## Escherichia coli fldA (Flavodoxin 1) [P61949]

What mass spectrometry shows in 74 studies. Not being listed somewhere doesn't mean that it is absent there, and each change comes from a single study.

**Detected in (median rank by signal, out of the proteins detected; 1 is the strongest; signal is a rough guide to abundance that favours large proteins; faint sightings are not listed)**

* biofilm: no. 220 of 2100 (2 studies, 200 to 230)
* cultured cells (Escherichia coli with Escherichia virus T7): no. 300 of 2700 (1 study)
* cultured cells (Escherichia coli with Escherichia phage hildybeyeler): no. 340 of 2400 (1 study)
* cultured cells (Escherichia coli with Eggerthella lenta): no. 290 of 1300 (1 study)
* adhered cells: no. 300 of 1000 (1 study)
* cultured cells: no. 400 of 1600 (64 studies, middle half 270 to 550)
* cultured cells (Escherichia coli with Piromyces finnis): no. 770 of 1600 (1 study)
* SNU-C5 cells (Homo sapiens with Escherichia coli): no. 5400 of 9100 (1 study)

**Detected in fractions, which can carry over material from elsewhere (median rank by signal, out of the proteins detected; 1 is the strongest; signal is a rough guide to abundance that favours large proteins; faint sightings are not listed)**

* cultured cells, insoluble fraction: no. 360 of 2100 (1 study)
* cultured cells, 20S particles: no. 270 of 1100 (1 study)
* cultured cells, 30S ribosomal particles: no. 260 of 1000 (1 study)
* cultured cells, soluble fraction: no. 380 of 2100 (1 study)
* cultured cells, 40S particles: no. 300 of 1000 (1 study)
* culture medium (Escherichia phage lambda with Escherichia coli): no. 400 of 1500 (1 study)

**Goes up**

* nanopillar surface NW-850-5 vs smooth titanium control surface [Escherichia coli K12 cells recovered from titanium discs after 24 h]: 1.7× (n=3)
* aerobic vs anaerobic growth, wild type [uropathogenic Escherichia coli CFT073 cells grown in MOPS glucose minimal medium]: 2.6× (n=3)
* fur deletion vs wild type, anaerobic growth [Escherichia coli K-12 MG1655 cells grown in MOPS glucose minimal medium]: 8.4× (n=3)
* fur ryhB double deletion vs wild type, anaerobic growth [Escherichia coli K-12 MG1655 cells grown in MOPS glucose minimal medium]: 6.4× (n=3)
* miaA deletion vs wild type [extraintestinal pathogenic Escherichia coli strain UTI89 grown in LB to mid-log phase]: 1.7× (n=3)
* 5x rnpA49 amplification vs rnpA49 parent, both at 40 C [Escherichia coli K-12 MG1655 cultures]: 1.5× (n=2)
* recA deletion vs wild type, both treated with ciprofloxacin [Escherichia coli ATCC 25922 cultures in LB medium]: 1.7× (n=6)
* evolved K4Me2 vs K4e parental strain, during mevalonate production [engineered formatotrophic Escherichia coli K4 strains carrying the mevalonate pathway plasmid]: 1.6× (n=4)
* Resc4 expression vs natural metC expression [soluble fraction of E. coli delta metC cells grown in minimal medium to stationary phase]: 1.6× (n=3)
* EPEC-0 infection (2 h) vs uninfected [human SNU-C5 colorectal cancer cells]: 15× (n=2)
* EPEC-1 infection (2 h) vs uninfected [human SNU-C5 colorectal cancer cells]: 80× (n=2)
* EPEC-2 infection (2 h) vs uninfected [human SNU-C5 colorectal cancer cells]: 63× (n=2)
* EPEC-1 TirAA infection (2 h) vs uninfected [human SNU-C5 colorectal cancer cells]: 97× (n=2)

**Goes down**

* periplasmic hGH production (DsbA signal peptide) vs empty vector [Escherichia coli W3110 Δrha cells carrying a rhamnose-inducible expression vector, grown in LB]: 4.5× (n=3)
* periplasmic hGH production (OmpA signal peptide) vs empty vector [Escherichia coli W3110 Δrha cells carrying a rhamnose-inducible expression vector, grown in LB]: 4× (n=3)
* periplasmic hGH production (PhoA signal peptide) vs empty vector [Escherichia coli W3110 Δrha cells carrying a rhamnose-inducible expression vector, grown in LB]: 5× (n=3)
* 90 min outgrowth vs stationary phase (0 min) [Escherichia coli K-12 cells growing in LB]: 3.4× (n=2)
* carbon starvation (4 h in M9 salts without carbon) vs exponential growth in LB [Escherichia coli K-12 cultures grown in LB]: 1.7× (n=2)
* hfq deletion vs wild type [Escherichia coli K-12 MG1655 cells grown in Gutnick minimal medium and nitrogen-starved for 24 h]: 1.5× (n=3)
* 5x rnpA49 amplification vs rnpA49 parent, both at 30 C [Escherichia coli K-12 MG1655 cultures]: 1.5× (n=2)

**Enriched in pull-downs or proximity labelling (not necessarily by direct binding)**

* Resc4 pull-down vs column without bait [soluble lysate of Escherichia coli on Ni-NTA columns]: quantified only in Resc4 bait (n=2)